# CELE_Y69A2AR.21 – Coiled-coil domain-containing protein 12, Caenorhabditis elegans

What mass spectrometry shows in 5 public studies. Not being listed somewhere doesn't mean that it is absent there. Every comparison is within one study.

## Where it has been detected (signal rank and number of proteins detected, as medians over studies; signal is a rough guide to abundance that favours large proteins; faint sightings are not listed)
* whole organism [rank 2000 of 4500 (1 study)]
* young adult [rank 2600 of 5400 (1 study)]
* whole body [rank 2500 of 5100 (2 studies, 2200 to 2800)]

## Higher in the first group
* whole L1 larvae of Caenorhabditis elegans lin-52(n771) mutants | UV-B (60 mJ/cm2, 6 h) vs mock treatment | 1.6x (n=5)
* whole adult Caenorhabditis elegans worms fed E. coli HT115 | adult day 12 vs adult day 2, both control RNAi | 1.6x (n=5)

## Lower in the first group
* whole adult Caenorhabditis elegans worms fed E. coli HT115 | tif-1A RNAi vs control RNAi at adult day 12 | 2.3x (n=5)